# 5569868 Tyrosine transporter in Aedes aegypti

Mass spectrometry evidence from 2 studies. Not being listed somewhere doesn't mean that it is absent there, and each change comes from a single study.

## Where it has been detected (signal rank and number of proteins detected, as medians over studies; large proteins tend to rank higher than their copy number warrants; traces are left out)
Aag-2 cells (Aedes aegypti with Chikungunya virus)  rank 670 of 1300 (1 study)
embryo (Aedes aegypti with Wolbachia pipientis)  rank 660 of 1000 (1 study)
Aag-2 cells  rank 890 of 1400 (1 study)